## Slc25a10 Mitochondrial dicarboxylate carrier, Rattus norvegicus

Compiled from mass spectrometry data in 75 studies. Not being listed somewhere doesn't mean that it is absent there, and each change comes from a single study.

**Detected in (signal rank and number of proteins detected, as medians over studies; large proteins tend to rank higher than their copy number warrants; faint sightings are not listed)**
• kidney tubules  no. 140 of 5900 (1 study)
• glomerulus  no. 240 of 6200 (1 study)
• INS-1 832/13 cells  no. 250 of 3200 (1 study)
• kidney  no. 380 of 6200 (4 studies, 130 to 990)
• liver  no. 320 of 3500 (10 studies, middle half 270 to 600)
• primary hepatocytes  no. 350 of 2200 (1 study)
• INS-1 cells  no. 670 of 5000 (1 study)
• INS-1E cells  no. 810 of 6300 (2 studies, 760 to 860)
• Sertoli cells  no. 940 of 4400 (1 study)
• spinal cord  no. 1100 of 6200 (3 studies, 860 to 1200)
• RCS cells  no. 860 of 3400 (1 study)
• liver microtissues  no. 440 of 880 (1 study)
• cultured neuronal cells  no. 1300 of 6300 (1 study)
• colon  no. 700 of 1800 (1 study)
• primitive heart tube  no. 1700 of 7100 (1 study)
• heart primordium  no. 1700 of 7200 (1 study)
• PC12 cells  no. 1300 of 3600 (1 study)
• lateral septum  no. 1400 of 3800 (1 study)
• cerebral cortex  no. 1500 of 3900 (1 study)
• medial amygdala  no. 1700 of 4500 (1 study)
• skeletal muscle  no. 1500 of 3400 (1 study)
• ovary  no. 1200 of 2400 (1 study)
• frontal cortex  no. 1900 of 5800 (2 studies, 1900 to 2000)
• hippocampus  no. 2100 of 5600 (5 studies, 1500 to 2500)
• atrial cardiomyocytes  no. 1800 of 4400 (1 study)
• astrocytes  no. 1700 of 3700 (1 study)
• heart left ventricle  no. 1700 of 3600 (2 studies, 1600 to 1800)
• bone marrow mesenchymal stromal cells  no. 2400 of 7300 (1 study)
• heart  no. 1900 of 4400 (6 studies, 1100 to 2800)
• NR8383 cells  no. 2300 of 6000 (1 study)
• brain  no. 1800 of 3700 (4 studies, 1400 to 2800)
• cardiomyocyte-neuron co-culture  no. 1500 of 2500 (1 study)
• oligodendrocyte precursor cells  no. 1800 of 3400 (1 study)
• cochlea  no. 1400 of 2000 (1 study)
• trigeminal ganglion  no. 2200 of 4800 (1 study)
• neocortex  no. 1800 of 3300 (1 study)
• thymus  no. 2000 of 3800 (1 study)
• cardiomyocytes  no. 2400 of 4700 (2 studies, 2100 to 2600)
• left ventricle  no. 2600 of 5400 (1 study)
• right ventricle  no. 2600 of 5300 (1 study)
• medial prefrontal cortex  no. 2400 of 4500 (1 study)
• cerebellar white matter  no. 2600 of 4900 (1 study)
• R28 cells  no. 2500 of 4200 (1 study)
• right atrium  no. 2900 of 5700 (1 study)
• spermatids  no. 2500 of 4200 (1 study)
• submandibular gland  no. 2600 of 4700 (1 study)
• left atrium  no. 2900 of 5600 (1 study)
• spermatocytes  no. 2600 of 4300 (1 study)
• cerebellum molecular layer  no. 2900 of 5100 (1 study)
• neurointermediate lobe of pituitary  no. 3500 of 7400 (2 studies, 3200 to 3900)
• cortical neurons  no. 2800 of 4700 (1 study)

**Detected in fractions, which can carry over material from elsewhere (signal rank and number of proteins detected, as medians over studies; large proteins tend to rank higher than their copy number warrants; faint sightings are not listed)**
• kidney, mitochondria  no. 23 of 810 (1 study)
• adrenal cortex, extracellular matrix  no. 35 of 170 (1 study)
• INS-1E cells, membranes  no. 350 of 9300 (1 study)
• L6 myoblasts, membranes  no. 550 of 6200 (1 study)
• liver, microsomes  no. 530 of 5400 (1 study)
• INS-1E cells, nucleus  no. 1200 of 9300 (1 study)
• frontal cortex, synaptosomes  no. 1200 of 6700 (1 study)
• hippocampus, synaptoneurosomes  no. 1100 of 3800 (1 study)

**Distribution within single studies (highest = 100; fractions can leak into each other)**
• kidney 100, skeletal muscle 56, testis 10, lung 6
• fractions of INS-1E cells: membranes 100, whole 38, nucleus 27

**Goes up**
• angiotumoroids of primary rat breast tumor cells co-cultured with adipose-derived microvascular fragments in low-attachment culture vs spheroids of primary rat breast tumor cells grown in low-attachment culture; angiotumoroid (tumor cells plus microvascular fragments) vs tumor cell spheroid: 1.6× (n=4)
• hearts of young Sprague-Dawley rats, males and females pooled; doxorubicin vs saline: 1.9× (n=6)

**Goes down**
• membrane-enriched fraction of rat L6 myoblast cell line differentiated into myotubes; 3 days of differentiation vs undifferentiated myoblasts: 2× (n=3)
• membrane-enriched fraction of rat L6 myoblast cell line differentiated into myotubes; 7-day myotubes vs undifferentiated myoblasts: 2.7× (n=3)

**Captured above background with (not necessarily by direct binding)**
• anti-HA pull-downs from rat INS-1E cells; Tent5a wild-type pull-down vs uninduced control pull-down: quantified only in Tent5a WT (n=4)
• anti-HA pull-downs from rat INS-1E cells; catalytically inactive Tent5a M1 pull-down vs uninduced control pull-down: quantified only in Tent5a M1 (n=4)

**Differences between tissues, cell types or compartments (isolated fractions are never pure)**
• Rattus norvegicus; brain vs liver: 4× lower (n=3)
• Rattus norvegicus INS-1E cells; membrane fraction vs total lysate: 2.1× higher (n=3)
• Rattus norvegicus; tubules vs glomeruli, after ex vivo perifusion: 2.6× higher (n=3)
• Rattus norvegicus; lung vs kidney: 17× lower (n=4)
• Rattus norvegicus; testis vs kidney: 9.8× lower (n=4)
• Rattus norvegicus; testis vs liver: 3× lower (n=3)